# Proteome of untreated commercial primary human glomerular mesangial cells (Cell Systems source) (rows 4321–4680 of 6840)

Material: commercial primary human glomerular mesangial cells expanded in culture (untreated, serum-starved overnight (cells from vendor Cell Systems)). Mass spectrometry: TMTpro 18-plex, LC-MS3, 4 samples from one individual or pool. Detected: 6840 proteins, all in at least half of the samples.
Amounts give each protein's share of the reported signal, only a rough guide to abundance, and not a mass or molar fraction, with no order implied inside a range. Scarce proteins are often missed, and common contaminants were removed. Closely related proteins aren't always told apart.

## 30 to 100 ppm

| gene | protein name |
| --- | --- |
| ABCB10 | ATP-binding cassette sub-family B member 10, mitochondrial |
| ABCC3 | ATP-binding cassette sub-family C member 3 |
| ABI1 | Abl interactor 1 |
| ABL1 | Tyrosine-protein kinase ABL1 |
| ACBD6 | Acyl-CoA-binding domain-containing protein 6 |
| ACOT11 | Acyl-coenzyme A thioesterase 11 |
| ACTR1B | Beta-centractin |
| ADAM15 | Disintegrin and metalloproteinase domain-containing protein 15 |
| ADPRH | ADP-ribosylhydrolase ARH1 |
| AK4 | Adenylate kinase 4, mitochondrial |
| AMOTL2 | Angiomotin-like protein 2 |
| AP3S2 | AP-3 complex subunit sigma-2 |
| APCDD1 | Protein APCDD1 |
| APOBEC3G | DNA dC->dU-editing enzyme APOBEC-3G |
| APPBP2 | Amyloid protein-binding protein 2 |
| ARFRP1 | ADP-ribosylation factor-related protein 1 |
| ARHGAP21 | Rho GTPase-activating protein 21 |
| ARIH2 | E3 ubiquitin-protein ligase ARIH2 |
| ASAH1 | Acid ceramidase |
| ASCC2 | Activating signal cointegrator 1 complex subunit 2 |
| ATAD3B | ATPase family AAA domain-containing protein 3B |
| ATL2 | Atlastin-2 |
| ATP11B | Phospholipid-transporting ATPase IF |
| ATP5F1D | ATP synthase F(1) complex subunit delta, mitochondrial |
| ATRAID | All-trans retinoic acid-induced differentiation factor |
| BIN3 | Bridging integrator 3 |
| BOD1 | Biorientation of chromosomes in cell division protein 1 |
| BORCS5 | BLOC-1-related complex subunit 5 |
| BRAF | Serine/threonine-protein kinase B-raf |
| BRCC3 | Lys-63-specific deubiquitinase BRCC36 |
| BRMS1L | Breast cancer metastasis-suppressor 1-like protein |
| BTBD1 | BTB/POZ domain-containing protein 1 |
| BUB1B | Mitotic checkpoint serine/threonine-protein kinase BUB1 beta |
| C11orf68 | UPF0696 protein C11orf68 |
| C1QTNF5 | Complement C1q tumor necrosis factor-related protein 5 |
| C1S | Complement C1s subcomponent |
| C8orf33 | UPF0488 protein C8orf33 |
| CAMKK2 | Calcium/calmodulin-dependent protein kinase kinase 2 |
| CCDC134 | Coiled-coil domain-containing protein 134 |
| CCDC43 | Coiled-coil domain-containing protein 43 |
| CCDC9B | Coiled-coil domain-containing protein 9B |
| CDK7 | Cyclin-dependent kinase 7 |
| CEND1 | Cell cycle exit and neuronal differentiation protein 1 |
| CHEK1 | Serine/threonine-protein kinase Chk1 |
| CHM | Rab proteins geranylgeranyltransferase component A 1 |
| CHML | Rab proteins geranylgeranyltransferase component A 2 |
| COA7 | Cytochrome c oxidase assembly factor 7 |
| CTNNAL1 | Alpha-catulin |
| CYTH3 | Cytohesin-3 |
| DHX32 | Putative pre-mRNA-splicing factor ATP-dependent RNA helicase DHX32 |
| DIPK1A | Divergent protein kinase domain 1A |
| DKK1 | Dickkopf-related protein 1 |
| DMXL2 | DmX-like protein 2 |
| DPY19L1 | Protein C-mannosyl-transferase DPY19L1 |
| DSN1 | Kinetochore-associated protein DSN1 homolog |
| DUS3L | tRNA-dihydrouridine(47) synthase [NAD(P)(+)]-like |
| DYSF | Dysferlin |
| ECD | Protein ecdysoneless homolog |
| EIF1 | Eukaryotic translation initiation factor 1 |
| EIF1AD | Probable RNA-binding protein EIF1AD |
| ENPEP | Glutamyl aminopeptidase |
| EPM2AIP1 | EPM2A-interacting protein 1 |
| ERCC6 | DNA excision repair protein ERCC-6 |
| FAM3A | Protein FAM3A |
| FAM76B | Protein FAM76B |
| FARS2 | Phenylalanine--tRNA ligase, mitochondrial |
| FASTKD2 | FAST kinase domain-containing protein 2, mitochondrial |
| FBXO38 | F-box only protein 38 |
| FERRY3 | Ferry endosomal RAB5 effector complex subunit 3 |
| FLAD1 | FAD synthase |
| FMNL2 | Formin-like protein 2 |
| FZD7 | Frizzled-7 |
| GALNT1 | Polypeptide N-acetylgalactosaminyltransferase 1 |
| GANC | Neutral alpha-glucosidase C |
| GEMIN6 | Gem-associated protein 6 |
| GNAI3 | Guanine nucleotide-binding protein G(i) subunit alpha-3 |
| GNG12 | Guanine nucleotide-binding protein G(I)/G(S)/G(O) subunit gamma-12 |
| GPCPD1 | Glycerophosphocholine phosphodiesterase GPCPD1 |
| HAGH | Hydroxyacylglutathione hydrolase, mitochondrial |
| HIF1AN | Hypoxia-inducible factor 1-alpha inhibitor |
| HMCN1 | Hemicentin-1 |
| HMGA1 | High mobility group protein HMG-I/HMG-Y |
| HSCB | Iron-sulfur cluster co-chaperone protein HscB |
| HSPB6 | Heat shock protein beta-6 |
| HSPB7 | Heat shock protein beta-7 |
| HUS1 | Checkpoint protein HUS1 |
| INTS12 | Integrator complex subunit 12 |
| IRF2BP1 | Interferon regulatory factor 2-binding protein 1 |
| IVNS1ABP | Influenza virus NS1A-binding protein |
| KCNMA1 | Calcium-activated potassium channel subunit alpha-1 |
| KDM5C | Lysine-specific demethylase 5C |
| KHDC4 | KH homology domain-containing protein 4 |
| KIF14 | Kinesin-like protein KIF14 |
| KLHDC2 | Kelch domain-containing protein 2 |
| KLHDC4 | Kelch domain-containing protein 4 |
| KRI1 | Protein KRI1 homolog |
| KRIT1 | Krev interaction trapped protein 1 |
| LBR | Delta(14)-sterol reductase LBR |
| LHFPL2 | LHFPL tetraspan subfamily member 2 protein |
| LIG1 | DNA ligase 1 |
| LPGAT1 | Acyl-CoA:lysophosphatidylglycerol acyltransferase 1 |
| LSM14A | Protein LSM14 homolog A |
| LZTS2 | Leucine zipper putative tumor suppressor 2 |
| MAD2L2 | Mitotic spindle assembly checkpoint protein MAD2B |
| MAEA | E3 ubiquitin-protein transferase MAEA |
| MAST2 | Microtubule-associated serine/threonine-protein kinase 2 |
| MCUB | Calcium uniporter regulatory subunit MCUb, mitochondrial |
| MED1 | Mediator of RNA polymerase II transcription subunit 1 |
| MED23 | Mediator of RNA polymerase II transcription subunit 23 |
| MET | Hepatocyte growth factor receptor |
| MMP2 | 72 kDa type IV collagenase |
| MOB3A | MOB kinase activator 3A |
| MPI | Mannose-6-phosphate isomerase |
| MRM3 | rRNA methyltransferase 3, mitochondrial |
| MRPL22 | Large ribosomal subunit protein uL22m |
| MRPL45 | Large ribosomal subunit protein mL45 |
| MRPS18A | Large ribosomal subunit protein mL66 |
| MTARC2 | Mitochondrial amidoxime reducing component 2 |
| MTHFD2 | Bifunctional methylenetetrahydrofolate dehydrogenase/cyclohydrolase, mitochondrial |
| MVD | Diphosphomevalonate decarboxylase |
| MX1 | Interferon-induced GTP-binding protein Mx1 |
| NBR1 | Next to BRCA1 gene 1 protein |
| NDUFS7 | NADH dehydrogenase [ubiquinone] iron-sulfur protein 7, mitochondrial |
| NIN | Ninein |
| NLRP10 | NACHT, LRR and PYD domains-containing protein 10 |
| NOP14 | Nucleolar protein 14 |
| NOSIP | Nitric oxide synthase-interacting protein |
| NT5DC1 | 5'-nucleotidase domain-containing protein 1 |
| NT5DC2 | 5'-nucleotidase domain-containing protein 2 |
| NTMT1 | N-terminal Xaa-Pro-Lys N-methyltransferase 1 |
| NUDT15 | Nucleotide triphosphate diphosphatase NUDT15 |
| OMA1 | Metalloendopeptidase OMA1, mitochondrial |
| OSBPL6 | Oxysterol-binding protein-related protein 6 |
| PAF1 | RNA polymerase II-associated factor 1 homolog |
| PCDHGC3 | Protocadherin gamma-C3 |
| PCMTD1 | Protein-L-isoaspartate O-methyltransferase domain-containing protein 1 |
| PHYH | Phytanoyl-CoA dioxygenase, peroxisomal |
| PHYKPL | 5-phosphohydroxy-L-lysine phospho-lyase |
| PLXNB1 | Plexin-B1 |
| PMS2 | Mismatch repair endonuclease PMS2 |
| POMK | Protein O-mannose kinase |
| PTDSS1 | Phosphatidylserine synthase 1 |
| PTRH1 | Peptidyl-tRNA hydrolase |
| PUM2 | Pumilio homolog 2 |
| QTRT2 | Queuine tRNA-ribosyltransferase accessory subunit 2 |
| RAB11A | Ras-related protein Rab-11A |
| RAB3IL1 | Guanine nucleotide exchange factor for Rab-3A |
| RAB5B | Ras-related protein Rab-5B |
| RAB8B | Ras-related protein Rab-8B |
| RAI1 | Retinoic acid-induced protein 1 |
| RALGPS2 | Ras-specific guanine nucleotide-releasing factor RalGPS2 |
| RAP1A | Ras-related protein Rap-1A |
| RAPGEF2 | Rap guanine nucleotide exchange factor 2 |
| RASSF8 | Ras association domain-containing protein 8 |
| RBM15B | Putative RNA-binding protein 15B |
| RBM19 | Probable RNA-binding protein 19 |
| RBM34 | RNA-binding protein 34 |
| RBM42 | RNA-binding protein 42 |
| RBM5 | RNA-binding protein 5 |
| RELL1 | RELT-like protein 1 |
| RFX5 | DNA-binding protein RFX5 |
| RGL1 | Ral guanine nucleotide dissociation stimulator-like 1 |
| RHOB | Rho-related GTP-binding protein RhoB |
| RIPK2 | Receptor-interacting serine/threonine-protein kinase 2 |
| RMND1 | Required for meiotic nuclear division protein 1 homolog |
| RNF114 | E3 ubiquitin-protein ligase RNF114 |
| RPL7L1 | Ribosomal protein uL30-like |
| RPS27A | Ubiquitin-ribosomal protein eS31 fusion protein |
| RRM2B | Ribonucleoside-diphosphate reductase subunit M2 B |
| RWDD1 | RWD domain-containing protein 1 |
| RXRA | Retinoic acid receptor RXR-alpha |
| S100A16 | Protein S100-A16 |
| SAAL1 | Protein SAAL1 |
| SENP3 | Sentrin-specific protease 3 |
| SEPTIN4 | Septin-4 |
| SGF29 | SAGA-associated factor 29 |
| SHPK | Sedoheptulokinase |
| SIPA1 | Signal-induced proliferation-associated protein 1 |
| SIRT6 | NAD-dependent protein deacylase sirtuin-6 |
| SKP1 | S-phase kinase-associated protein 1 |
| SLC25A22 | Mitochondrial glutamate carrier 1 |
| SLC27A1 | Long-chain fatty acid transport protein 1 |
| SLC39A10 | Zinc transporter ZIP10 |
| SMAD1 | Mothers against decapentaplegic homolog 1 |
| SMAD3 | Mothers against decapentaplegic homolog 3 |
| SMARCD1 | SWI/SNF-related matrix-associated actin-dependent regulator of chromatin subfamily D member 1 |
| SMG8 | Nonsense-mediated mRNA decay factor SMG8 |
| SMN1 | Survival motor neuron protein |
| SNX15 | Sorting nexin-15 |
| SNX25 | Sorting nexin-25 |
| SRCAP | Helicase SRCAP |
| STAMBPL1 | AMSH-like protease |
| STXBP2 | Syntaxin-binding protein 2 |
| SYPL1 | Synaptophysin-like protein 1 |
| TDP1 | Tyrosyl-DNA phosphodiesterase 1 |
| TEAD3 | Transcriptional enhancer factor TEF-5 |
| TENT4B | Terminal nucleotidyltransferase 4B |
| TFB2M | Dimethyladenosine transferase 2, mitochondrial |
| TGFBR1 | TGF-beta receptor type-1 |
| THOC2 | THO complex subunit 2 |
| TIMM23 | Mitochondrial import inner membrane translocase subunit Tim23 |
| TINAGL1 | Tubulointerstitial nephritis antigen-like |
| TMED1 | Transmembrane emp24 domain-containing protein 1 |
| TPX2 | Targeting protein for Xklp2 |
| TRA2A | Transformer-2 protein homolog alpha |
| TRABD | TraB domain-containing protein |
| TRAF5 | TNF receptor-associated factor 5 |
| TRAPPC2L | Trafficking protein particle complex subunit 2-like protein |
| TRAPPC3 | Trafficking protein particle complex subunit 3 |
| TRIM26 | Tripartite motif-containing protein 26 |
| TRMT6 | tRNA (adenine(58)-N(1))-methyltransferase non-catalytic subunit TRM6 |
| TRMU | Mitochondrial tRNA-specific 2-thiouridylase 1 |
| TRPV2 | Transient receptor potential cation channel subfamily V member 2 |
| TTC7B | Tetratricopeptide repeat protein 7B |
| TTC9C | Tetratricopeptide repeat protein 9C |
| TULP3 | Tubby-related protein 3 |
| TXNRD2 | Thioredoxin reductase 2, mitochondrial |
| TYK2 | Non-receptor tyrosine-protein kinase TYK2 |
| TYMP | Thymidine phosphorylase |
| UBE2F | NEDD8-conjugating enzyme UBE2F |
| UBE2J1 | Ubiquitin-conjugating enzyme E2 J1 |
| UBQLN4 | Ubiquilin-4 |
| ULK3 | Serine/threonine-protein kinase ULK3 |
| UQCC1 | Ubiquinol-cytochrome c reductase complex assembly factor 1 |
| URB2 | Unhealthy ribosome biogenesis protein 2 homolog |
| USP13 | Ubiquitin carboxyl-terminal hydrolase 13 |
| VEZF1 | Vascular endothelial zinc finger 1 |
| VLDLR | Very low-density lipoprotein receptor |
| VPS13B | Intermembrane lipid transfer protein VPS13B |
| VPS28 | Vacuolar protein sorting-associated protein 28 homolog |
| WDR24 | GATOR2 complex protein WDR24 |
| WDR45 | WD repeat domain phosphoinositide-interacting protein 4 |
| YTHDC1 | YTH domain-containing protein 1 |
| ZBTB1 | Zinc finger and BTB domain-containing protein 1 |
| ZC3H18 | Zinc finger CCCH domain-containing protein 18 |
| ZDHHC20 | Palmitoyltransferase ZDHHC20 |
| ZFAND1 | AN1-type zinc finger protein 1 |
| ZFC3H1 | Zinc finger C3H1 domain-containing protein |
| ZFP36L1 | mRNA decay activator protein ZFP36L1 |
| ZHX2 | Zinc fingers and homeoboxes protein 2 |
| ZMYM2 | Zinc finger MYM-type protein 2 |
| ZNF346 | Zinc finger protein 346 |
| ZNF451 | E3 SUMO-protein ligase ZNF451 |
| ZNF592 | Zinc finger protein 592 |
| ZNF593 | Zinc finger protein 593 |

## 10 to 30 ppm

| gene | protein name |
| --- | --- |
| AATF | Protein AATF |
| ABCA1 | Phospholipid-transporting ATPase ABCA1 |
| ABL2 | Tyrosine-protein kinase ABL2 |
| AMOTL1 | Angiomotin-like protein 1 |
| APOO | MICOS complex subunit MIC26 |
| AS3MT | Arsenite methyltransferase |
| ATRX | Transcriptional regulator ATRX |
| BCL2L1 | Bcl-2-like protein 1 |
| BCS1L | Mitochondrial chaperone BCS1 |
| BRAT1 | Integrator complex assembly factor BRAT1 |
| CA5B | Carbonic anhydrase 5B, mitochondrial |
| CASC3 | Protein CASC3 |
| CD99L2 | CD99 antigen-like protein 2 |
| CDK17 | Cyclin-dependent kinase 17 |
| CEP350 | Centrosome-associated protein 350 |
| CES2 | Cocaine esterase |
| CHAF1A | Chromatin assembly factor 1 subunit A |
| CLSTN1 | Calsyntenin-1 |
| CNOT11 | CCR4-NOT transcription complex subunit 11 |
| COMMD3 | COMM domain-containing protein 3 |
| CTAGE15 | cTAGE family member 15 |
| DDX3Y | ATP-dependent RNA helicase DDX3Y |
| DDX50 | ATP-dependent RNA helicase DDX50 |
| DNASE1L1 | Deoxyribonuclease-1-like 1 |
| DNPH1 | 5-hydroxymethyl-dUMP N-hydrolase |
| DYNLT1 | Dynein light chain Tctex-type 1 |
| EHMT2 | Histone-lysine N-methyltransferase EHMT2 |
| ENPP2 | Autotaxin |
| FCHSD2 | F-BAR and double SH3 domains protein 2 |
| FNTB | Protein farnesyltransferase subunit beta |
| GAB1 | GRB2-associated-binding protein 1 |
| GABARAP | Gamma-aminobutyric acid receptor-associated protein |
| GABARAPL2 | Gamma-aminobutyric acid receptor-associated protein-like 2 |
| GNPDA2 | Glucosamine-6-phosphate deaminase 2 |
| GOLGA7 | Golgin subfamily A member 7 |
| HACE1 | E3 ubiquitin-protein ligase HACE1 |
| HDHD5 | Haloacid dehalogenase-like hydrolase domain-containing 5 |
| IFT57 | Intraflagellar transport protein 57 homolog |
| IMP4 | U3 small nucleolar ribonucleoprotein protein IMP4 |
| INTS6 | Integrator complex subunit 6 |
| ITM2B | Integral membrane protein 2B |
| JPT1 | Jupiter microtubule associated homolog 1 |
| KAT2A | Histone acetyltransferase KAT2A |
| KCTD12 | BTB/POZ domain-containing protein KCTD12 |
| KDM4A | Lysine-specific demethylase 4A |
| KIF18A | Kinesin-like protein KIF18A |
| KLF16 | Krueppel-like factor 16 |
| KTI12 | Protein KTI12 homolog |
| LIMK2 | LIM domain kinase 2 |
| LOXL4 | Lysyl oxidase homolog 4 |
| LPAR1 | Lysophosphatidic acid receptor 1 |
| MACO1 | Macoilin |
| MAPK7 | Mitogen-activated protein kinase 7 |
| MARCHF5 | E3 ubiquitin-protein ligase MARCHF5 |
| MASP1 | Mannan-binding lectin serine protease 1 |
| MED4 | Mediator of RNA polymerase II transcription subunit 4 |
| METTL2B | tRNA N(3)-cytidine methyltransferase METTL2B |
| METTL9 | Protein-L-histidine N-pros-methyltransferase |
| MLST8 | Target of rapamycin complex subunit LST8 |
| MMADHC | Cobalamin trafficking protein CblD |
| MMP1 | Interstitial collagenase |
| MOB1B | MOB kinase activator 1B |
| MOB2 | MOB kinase activator 2 |
| MRPL27 | Large ribosomal subunit protein bL27m |
| MRPS2 | Small ribosomal subunit protein uS2m |
| MRPS25 | Small ribosomal subunit protein mS25 |
| NATD1 | Protein NATD1 |
| NEK6 | Serine/threonine-protein kinase Nek6 |
| NFU1 | NFU1 iron-sulfur cluster scaffold homolog, mitochondrial |
| NUCKS1 | Nuclear ubiquitous casein and cyclin-dependent kinase substrate 1 |
| NUS1 | Dehydrodolichyl diphosphate synthase complex subunit NUS1 |
| ORC5 | Origin recognition complex subunit 5 |
| PDXP | Chronophin |
| PIK3R1 | Phosphatidylinositol 3-kinase regulatory subunit alpha |
| PNN | Pinin |
| PPP1R37 | Protein phosphatase 1 regulatory subunit 37 |
| PPP2CA | Serine/threonine-protein phosphatase 2A catalytic subunit alpha isoform |
| PRKD1 | Serine/threonine-protein kinase D1 |
| PTS | 6-pyruvoyl tetrahydrobiopterin synthase |
| RAB33B | Ras-related protein Rab-33B |
| RAB8A | Ras-related protein Rab-8A |
| RLIG1 | RNA ligase 1 |
| RMDN2 | Regulator of microtubule dynamics protein 2 |
| SBNO1 | Protein strawberry notch homolog 1 |
| SEC14L2 | SEC14-like protein 2 |
| SEPSECS | O-phosphoseryl-tRNA(Sec) selenium transferase |
| SFSWAP | Splicing factor, suppressor of white-apricot homolog |
| SMAD5 | Mothers against decapentaplegic homolog 5 |
| SP1 | Transcription factor Sp1 |
| SRP19 | Signal recognition particle 19 kDa protein |
| SSC5D | Soluble scavenger receptor cysteine-rich domain-containing protein SSC5D |
| STAM2 | Signal transducing adapter molecule 2 |
| TAGLN3 | Transgelin-3 |
| TBC1D1 | TBC1 domain family member 1 |
| TCEAL1 | Transcription elongation factor A protein-like 1 |
| TCF25 | Ribosome quality control complex subunit TCF25 |
| TDRD3 | Tudor domain-containing protein 3 |
| TFPI | Tissue factor pathway inhibitor |
| TMEM245 | Transmembrane protein 245 |
| TNFRSF1A | Tumor necrosis factor receptor superfamily member 1A |
| TRAPPC1 | Trafficking protein particle complex subunit 1 |
| TRNAU1AP | tRNA selenocysteine 1-associated protein 1 |
| TTC19 | Tetratricopeptide repeat protein 19, mitochondrial |
| TTC39B | Tetratricopeptide repeat protein 39B |
| TYW5 | tRNA wybutosine-synthesizing protein 5 |
| UBE2H | Ubiquitin-conjugating enzyme E2 H |
| UBE2R2 | Ubiquitin-conjugating enzyme E2 R2 |
| UEVLD | Ubiquitin-conjugating enzyme E2 variant 3 |
| USP16 | Ubiquitin carboxyl-terminal hydrolase 16 |
| VPS13A | Intermembrane lipid transfer protein VPS13A |
| WDR74 | WD repeat-containing protein 74 |
| WDR89 | WD repeat-containing protein 89 |
| WIZ | Protein Wiz |
| ZEB1 | Zinc finger E-box-binding homeobox 1 |
| ZFYVE19 | Abscission/NoCut checkpoint regulator |